== CTHT_0063200, DNA replication licensing factor MCM2 in Chaetomium thermophilum [G0SEB9] ==

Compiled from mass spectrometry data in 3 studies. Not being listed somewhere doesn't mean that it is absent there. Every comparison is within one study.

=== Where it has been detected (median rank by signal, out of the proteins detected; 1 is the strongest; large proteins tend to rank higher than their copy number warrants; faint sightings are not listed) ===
* mycelium  #1600 of 3700 (1 study)
* cultured cells  #2800 of 5000 (1 study)

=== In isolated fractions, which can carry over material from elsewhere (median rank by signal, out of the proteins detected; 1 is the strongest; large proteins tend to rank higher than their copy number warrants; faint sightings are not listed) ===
* cultured cells, high-molecular-weight SEC fractions  #760 of 3000 (1 study)